# Mitochondrial 2-oxodicarboxylate carrier (SLC25A21), Homo sapiens

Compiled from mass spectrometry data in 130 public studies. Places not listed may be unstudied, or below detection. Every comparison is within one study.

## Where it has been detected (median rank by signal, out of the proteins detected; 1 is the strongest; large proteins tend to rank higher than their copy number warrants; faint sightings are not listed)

SK-N-BE(2) cells; no. 1100 of 7600 (1 study)
H460 cells; no. 1400 of 6500 (1 study)
imBMEP-A cells; no. 1100 of 3500 (1 study)
K562 cells; no. 1800 of 6200 (17 studies, middle half 1400 to 2600)
bone marrow reticulocytes; no. 960 of 1700 (1 study)
Flp-In T-REx 293 cells; no. 2300 of 8300 (1 study)
sperm; no. 2400 of 6800 (2 studies, 2200 to 2600)
iPSC-derived dopaminergic neurons; no. 2700 of 8800 (1 study)
skin tumor; no. 2400 of 6500 (1 study)
T-REx-293 cells; no. 3000 of 8900 (1 study)
testis; no. 2100 of 3900 (2 studies, 1200 to 3100)
pancreatic cancer cells; no. 2200 of 4000 (1 study)
NCI-H2030 cells; no. 2900 of 6200 (1 study)
MEG-01 cells; no. 3200 of 7300 (2 studies, 2400 to 4000)
iPSC-derived cardioids; no. 2600 of 4600 (1 study)
HEK293 Flp-In cells; no. 3600 of 8400 (1 study)
induced pluripotent stem cells; no. 3500 of 8000 (5 studies, 2800 to 5200)
pancreatic islets; no. 2700 of 4700 (1 study)
MCF-7 cells; no. 3400 of 7000 (4 studies, 960 to 4600)
patient-derived tumoroids; no. 3400 of 6600 (1 study)
D283 Med cells; no. 4200 of 9600 (1 study)
LS174T cells; no. 3300 of 6000 (1 study)
kidney; no. 3500 of 6400 (1 study)
HEK293 cells; no. 3700 of 7100 (19 studies, middle half 3200 to 4100)
DAOY cells; no. 3700 of 7000 (1 study)
iPSC-derived midbrain progenitor cells; no. 3700 of 6700 (1 study)
BT-474 cells; no. 4000 of 7700 (2 studies, 2400 to 5600)
lung; no. 4300 of 8800 (1 study)
iPSC-derived cardiomyocytes; no. 4300 of 8500 (2 studies, 4100 to 4600)
MDA-MB-468 cells; no. 3500 of 5600 (1 study)
HEK293T cells; no. 4400 of 7700 (8 studies, middle half 3700 to 5100)
prostate cancer cells; no. 5000 of 9600 (1 study)
embryoid bodies; no. 5100 of 9500 (1 study)
TT cells; no. 4700 of 8100 (1 study)
embryonic stem cells; no. 4500 of 7200 (1 study)
NCI-H660 cells; no. 5200 of 9500 (1 study)
NALM-6 cells; no. 5000 of 8100 (1 study)
LNCaP cells; no. 4500 of 6600 (3 studies, 3500 to 5500)
prostate cancer organoids; no. 4700 of 7100 (1 study)
HepG2 cells; no. 4900 of 7300 (4 studies, 2900 to 6000)
induced neurons; no. 5500 of 8700 (2 studies, 4600 to 6300)
PSN1 cells; no. 5600 of 8900 (1 study)
PC-3 cells; no. 6000 of 9000 (1 study)
1321N1 cells; no. 7400 of 11000 (1 study)

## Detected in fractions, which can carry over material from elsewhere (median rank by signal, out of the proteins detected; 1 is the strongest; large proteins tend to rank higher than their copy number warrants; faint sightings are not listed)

K562 cells, SMA-resistant membranes; no. 44 of 710 (1 study)
K562 cells, mitochondria insoluble fraction; no. 420 of 2700 (1 study)
K562 cells, mitochondria; no. 470 of 3100 (1 study)
HEK293 cells, mitochondria; no. 1100 of 4500 (2 studies, 410 to 1800)
K562 cells, NP-40-soluble fraction; no. 1400 of 5400 (1 study)

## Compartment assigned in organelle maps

mitochondrion; NCI-H1568 cells, NCI-H1975 cells, NCI-H2009 cells, NCI-H727 cells, Flp-In 293 cells, HEK293 cells
mitochondrial membrane; HCC827 cells, MCF7 cells, NCI-H322 cells

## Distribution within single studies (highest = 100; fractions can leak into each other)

thyroid cancer cells 100, prostate cancer cell lines 87, bone cancer cell lines 50, esophagus cancer cell lines 46, down to soft tissue cancer cell lines 8
HCC1954 cells 100, MCF7 cells 83, LCC2 cells 81, HCC1937 cells 55, down to SK-BR-3 cells 29
HCC1143 cells 100, MCF7 cells 81, HCC1419 cells 78, T47D cells 57, down to MDA-MB-157 cells 37
MDA-MB-453 cells 100, MDA-MB-468 cells 85, HCC1599 cells 60, SUM185PE cells 60, down to HCC2157 cells 20
K562 cells 100, NCI-H2030 cells 39, MCF7 cells 17, LPS141 cells 14

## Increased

22Rv1 prostate cancer cells vs benign RWPE-1 cells, both in MEM [human 22Rv1 prostate cancer cells vs human RWPE-1 benign prostate epithelial cells]: 3.2x (n=3)
bleomycin (60 ug/mL, 72 h) vs DMSO control [human A549 lung adenocarcinoma cells]: 1.7x (n=5)
FLAG-UPF3A overexpression vs wild type [human HEK293 cells]: quantified only in UPF3A overexpression (n=4)
chronic heat stress 39 °C for 1 day vs 37 °C, wild type [human HEK293T cells]: 1.9x (n=3)
DMAC1 knockout vs wild type [human HEK293T cells]: 1.7x (n=3)
day 11 vs day 7 of culture [human hematopoietic stem cells cultured ex vivo]: 6.2x (n=4)
PHD2 and GSTP1 double knockout vs control [human HT29 colorectal cancer cells]: 1.7x (n=3)
Inflachromene (5 days) vs untreated [proliferative early-passage human IMR90 lung fibroblasts]: quantified only in Inflachromene (n=3)
day 4 vs day 0 of neuronal differentiation [H9 human embryonic stem cells differentiating into induced neurons by NGN2 induction]: 1.6x (n=2)
day 6 vs day 0 of neuronal differentiation [H9 human embryonic stem cells differentiating into induced neurons by NGN2 induction]: 1.9x (n=2)
day 8 vs day 0 of neuronal differentiation [H9 human embryonic stem cells differentiating into induced neurons by NGN2 induction]: 1.5x (n=2)
day 10 vs day 0 of neuronal differentiation [H9 human embryonic stem cells differentiating into induced neurons by NGN2 induction]: 1.4x (n=2)
iPSC 201B7 vs parental dermal fibroblasts [human induced pluripotent stem cells 201B7 vs human dermal fibroblasts HDF1388 in culture]: quantified only in iPSC (n=3)
PMA vs untreated, in SNORD91A-inactivated cells [human K562 cells with SNORD91A gene inactivated]: 1.7x (n=4)
LNCaP prostate cancer cells vs benign RWPE-1 cells, both in MEM [human LNCaP prostate cancer cells vs human RWPE-1 benign prostate epithelial cells]: 3.5x (n=3)
compound T (48 h) vs DMSO [human LNCaP cells]: 1.7x (n=3)
RMC-7977 (168 h) vs DMSO [human PANC-1 pancreatic cancer cells]: 3x (n=3)
PC3 prostate cancer cells vs benign RWPE-1 cells, both in MEM [human PC3 prostate cancer cells vs human RWPE-1 benign prostate epithelial cells]: 3.2x (n=3)
signet ring carcinoma cells vs non-cancerous epithelial cells [laser-microdissected cells from formalin-fixed prostate tissue of a patient with signet ring cell carcinoma]: 5.6x (n=3)
10 µM TBBPA vs DMSO (8 days) [in vitro differentiated human SGBS adipocytes]: 1.8x (n=4)
2% DMSO vs N2B27 medium without DMSO [human naive pluripotent stem cells differentiated in 2D culture toward trophectoderm]: 1.6x

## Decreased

day 25 vs day 0 of differentiation [human cerebral organoids derived from stem cells]: 2.4x (n=4)
day 43 vs day 0 of differentiation [human cerebral organoids derived from stem cells]: 3.3x (n=4)
day 70 vs day 0 of differentiation [human cerebral organoids derived from stem cells]: 4.1x (n=4)
day 120 vs day 0 of differentiation [human cerebral organoids derived from stem cells]: 4.5x (n=4)
embryoid body differentiation vs undifferentiated stem cells [embryoid bodies differentiated from human HS980 embryonic stem cells vs human HS980 embryonic stem cells]: 2x (n=3)
DAP5 shRNA knockdown vs non-targeting shRNA [human H9 embryonic stem cells grown on Matrigel after passage on mouse feeder fibroblasts]: 2.6x (n=4)
HA-tagged Orf9b expression vs mock, in wild-type cells [human HEK293 cells grown on galactose medium]: quantified only in WT mock (n=4)
GTPBP8 knockout vs wild type [mitochondria isolated from human HEK293 cells]: 1.7x (n=3)
iPSC-derived endothelial cells (day 21) vs undifferentiated iPSCs [human iPSC-derived endothelial cells vs human induced pluripotent stem cells]: 3.2x (n=3)
day 17 of differentiation vs day 0 [human induced pluripotent stem cells differentiated into keratinocytes in culture]: 4.5x (n=5)
day 10 of neuronal differentiation vs undifferentiated iPSCs [human KOLF2.1J iPSCs differentiated into neurons in culture]: 1.9x (n=5)
day 14 of neuronal differentiation vs undifferentiated iPSCs [human KOLF2.1J iPSCs differentiated into neurons in culture]: 2.1x (n=5)
day 21 of neuronal differentiation vs undifferentiated iPSCs [human KOLF2.1J iPSCs differentiated into neurons in culture]: 2.9x (n=5)
day 28 of neuronal differentiation vs undifferentiated iPSCs [human KOLF2.1J iPSCs differentiated into neurons in culture]: 3.9x (n=5)
day 4 of differentiation vs day 0 iPSCs [human Ff-I01 iPSCs differentiated into hepatocyte-like cells in 2D culture]: 1.7x (n=2)
day 13 of differentiation vs day 0 iPSCs [human Ff-I01 iPSCs differentiated into hepatocyte-like cells in 2D culture]: 1.7x (n=3)
day 17 of differentiation vs day 0 iPSCs [human Ff-I01 iPSCs differentiated into hepatocyte-like cells in 2D culture]: 2x (n=2)
day 21 of differentiation vs day 0 iPSCs [human Ff-I01 iPSCs differentiated into hepatocyte-like cells in 2D culture]: 2.2x (n=3)
MYLIP knockdown vs non-targeting control [lysosomes isolated by Lyso-IP from human K562 CRISPRi cells (total lysosomal extract)]: 1.4x (n=3)
long-term estrogen-deprived (LTED) vs parental, both serum-starved and unstimulated [human MCF7 breast cancer cells]: 2.1x (n=3)
tamoxifen-resistant (TAMR) vs parental, both serum-starved and unstimulated [human MCF7 breast cancer cells]: 3.2x (n=3)
tamoxifen-resistant (TAMR) cells with 4-hydroxytamoxifen vs parental cells in normal medium [human MCF7 breast cancer cells]: 2.1x (n=3)
48 h after enzymatic dissociation vs undissociated monolayer [human induced pluripotent stem cell-derived retinal pigment epithelium monolayers]: 1.4x (n=3)
SW620 vs SW480 cells [human SW620 colorectal adenocarcinoma cells vs human SW480 colorectal adenocarcinoma cells]: 3.7x (n=3)
reconditioning with whole blood vs decellularized [tissue-engineered human veins]: 1.4x (n=15)

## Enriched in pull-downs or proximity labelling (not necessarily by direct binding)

3xFLAG-AMBRA1 pull-down vs 3xFLAG alone [anti-FLAG pull-downs from human BT-12 atypical teratoid rhabdoid tumor cells]: quantified only in BT12 AMBRA1 (n=5)
3xFLAG-AMBRA1 pull-down vs 3xFLAG alone, both with pevonedistat [anti-FLAG pull-downs from human BT-12 atypical teratoid rhabdoid tumor cells]: 2.1x (n=5)
ADAR1 p110 EAA mutant bait vs GFP control bait, no interferon [tagged-bait pull-downs from human Flp-In T-REx 293 cells]: 4.3x (n=3)
GFP-METTL9 pull-down vs GFP alone [GFP-Trap pull-downs from human HEK-293 T-REx Flp-In cells]: quantified only in GFP-METTL9 (n=3)
wild-type iRhom2-3xHA pull-down vs GFP control [anti-HA immunoprecipitates from human HEK293 cells stably expressing GFP or HA-tagged mouse iRhom2]: quantified only in wild-type iRhom2 (n=3)
wild-type GCase pull-down vs empty vector control [anti-FLAG pull-downs from human Flp-In T-REx HEK293 cells inducibly expressing V5-FLAG-tagged GCase or empty vector]: 7x (n=2)
E326K GCase pull-down vs empty vector control [anti-FLAG pull-downs from human Flp-In T-REx HEK293 cells inducibly expressing V5-FLAG-tagged GCase or empty vector]: 7.2x (n=2)
L444P GCase pull-down vs empty vector control [anti-FLAG pull-downs from human Flp-In T-REx HEK293 cells inducibly expressing V5-FLAG-tagged GCase or empty vector]: 5.6x (n=2)
AFG3L2-His pull-down vs cells without His-tagged bait [anti-His pull-downs from human HEK293T Flp-In T-REx cells after DSP cross-linking and digitonin lysis]: 13x (n=4)
AFG3L2 E408Q-His pull-down vs cells without His-tagged bait [anti-His pull-downs from human HEK293T Flp-In T-REx cells after DSP cross-linking and digitonin lysis]: 8.9x (n=4)
HA-FLAG-CCNF pull-down vs HA-FLAG-TBC1D7 pull-down [anti-HA pull-downs from human SH-SY5Y cells stably expressing HA-FLAG-tagged proteins]: quantified only in CCNF bait (n=3)

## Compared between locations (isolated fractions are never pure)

nucleus vs whole cell input [human neural stem cells]: 1.7x lower (n=4)